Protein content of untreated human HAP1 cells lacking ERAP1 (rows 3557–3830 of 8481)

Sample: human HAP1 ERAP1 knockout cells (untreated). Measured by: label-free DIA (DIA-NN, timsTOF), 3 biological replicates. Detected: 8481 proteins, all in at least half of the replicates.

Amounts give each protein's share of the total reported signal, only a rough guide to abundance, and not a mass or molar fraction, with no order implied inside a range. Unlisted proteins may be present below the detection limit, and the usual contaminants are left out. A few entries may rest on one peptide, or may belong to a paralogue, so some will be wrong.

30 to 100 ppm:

- AAR2
- ABHD12
- ACSS2
- ACY1
- ACYP1
- ADO
- AGTRAP
- AKAP1
- ALG10/ALG10B
- AMOT
- ANAPC5
- ANK3
- ANKMY2
- AP1S2
- AP5B1
- APBB1
- ARHGAP1
- ARL6IP4
- ASAH1
- ASCC1
- ASPSCR1
- ATF7IP
- ATR
- ATXN2
- B3GAT3
- BCAR1
- BCAT2
- BCKDHA
- BCL10
- BCL2L13
- BCORL1
- BDH1
- BRD7
- BRK1
- BRPF3
- BUB1
- C12orf57
- C4A
- CACNA2D2
- CAP2
- CBR3
- CBX8
- CCNL2
- CDYL
- CEP43
- CERS6
- CHM
- CLCN7
- CLK3
- CMAS
- CNOT7
- COA1
- COMMD2
- COMMD6
- COPZ1
- COQ9
- CRLF3
- CSNK1G3
- DCAF1
- DHPS
- DHX33
- DIAPH2
- DIP2B
- DIS3L2
- DNAJC17
- DUSP12
- DUSP23
- ECSIT
- EP300
- ERCC3
- ERI1
- ERI3
- ETFDH
- EYA3
- FAM91A1
- FARP2
- FASTKD5
- FBLN1
- FIBP
- FLYWCH2
- FN3KRP
- FOCAD
- FSD1
- GABRA5
- GALM
- GEMIN6
- GFPT2
- GLTP
- GMDS
- GOLGA3
- GTF2E2
- GTF2H2
- GTF2H3
- HDHD2
- HECTD3
- HIP1R
- HMG20A
- HS1BP3
- IBA57
- IER3IP1
- IGSF3
- ILK
- INTS6
- INTS8
- ITGA5
- ITPR3
- ITSN1
- KATNB1
- KCT2
- KDM2B
- KGD4
- KIAA2013
- KIF14
- KRT18
- L2HGDH
- LACTB
- LAMC1
- LDB1
- LEMD3
- LNPK
- LYSMD2
- LZTFL1
- MAD2L2
- MAN2B1
- MAP2K4
- MAP2K7
- MAZ
- MCL1
- MEAF6
- MED14
- MFF
- MIA3
- MLLT1
- MORC3
- MRM3
- MRPL1
- MRPL22
- MRPL44
- MRPS11
- MRPS33
- MTERF3
- MTMR1
- NAGA
- NCOR1
- NDUFB5
- NDUFB6
- NDUFB8
- NENF
- NFATC1
- NGLY1
- NIPBL
- NME7
- NOL7
- NPEPL1
- NUMB
- OCLN
- ORC4
- PALD1
- PALM3
- PARVB
- PC
- PCID2
- PCYOX1L
- PDCD4
- PDS5B
- PEX5
- PGGT1B
- PHF2
- PIGU
- PIK3C3
- PIP4K2C
- PLEKHG3
- PM20D2
- PNKP
- POLR2D
- POLR3E
- PPIL2
- PPP4R3B
- PPP6R2
- PRPF39
- PRSS12
- PRTFDC1
- PTDSS1
- PTGR3
- PUM2
- RAB11FIP1
- RAB29
- RAB6B
- RBM38
- RDH13
- REEP4
- RIOX1
- ROR2
- RPS6KA1
- RPUSD2
- RSL24D1
- S100A13
- SAP30
- SCPEP1
- SDC1
- SDHD
- SEC22A
- SERPINB1
- SETDB1
- SFSWAP
- SFXN4
- SH3GL3
- SIRT1
- SLC25A15
- SLC30A1
- SLC37A4
- SLC4A7
- SLC5A6
- SLMAP
- SMAD3
- SMAP
- SMAP1
- SMC5
- SMC6
- SMG1
- SMG8
- SNCA
- SNX9
- SOS1
- SP3
- SPATS2
- SPOUT1
- SPR
- SRCAP
- STARD7
- STEEP1
- STK24
- STRN3
- SURF2
- SURF6
- TACC1
- TAF4
- TAF6
- TBC1D9B
- TCF25
- TCHH
- TGS1
- TMED1
- TMED2
- TMEM160
- TMEM161A
- TMEM201
- TMEM41B
- TOMM20
- TP53I3
- TRAPPC2L
- TSSC4
- TTC5
- TUBB1
- UBQLN4
- ULBP3
- USP24
- USP28
- VARS2
- VPS16
- VPS28
- VPS33A
- VPS36
- VPS53
- WDR44
- WDR73
- WLS
- XPC
- XPO4
- ZFYVE19
- ZMYND8
- ZNF330
- ZWILCH
- ZWINT